# Heavy metal-associated isoprenylated plant protein 6 (HIPP06) in Arabidopsis thaliana

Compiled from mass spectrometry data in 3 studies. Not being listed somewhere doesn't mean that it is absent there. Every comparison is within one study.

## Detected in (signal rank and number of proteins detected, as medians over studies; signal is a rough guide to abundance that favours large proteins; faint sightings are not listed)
- leaf — rank 2500 of 4300 (1 study)
- whole plant — rank 4900 of 10000 (1 study)

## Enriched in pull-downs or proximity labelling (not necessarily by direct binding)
- streptavidin pull-downs from biotin-treated 7-day-old Arabidopsis thaliana seedlings; GBPL3-TurboID-3HA pull-down vs wild-type control pull-down: quantified only in GBPL3 bait (n=2)